**Gallus gallus PIK3C2A, Phosphatidylinositol-4-phosphate 3-kinase [A0A1D5PQ64]**

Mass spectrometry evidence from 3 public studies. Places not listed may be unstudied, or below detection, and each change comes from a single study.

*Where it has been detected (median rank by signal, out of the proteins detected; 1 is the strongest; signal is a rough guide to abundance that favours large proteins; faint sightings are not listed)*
embryonic fibroblasts: no. 800 of 2300 (1 study)
midbrain: no. 3100 of 5800 (1 study)
chondrogenic micromass culture: no. 3800 of 5900 (1 study)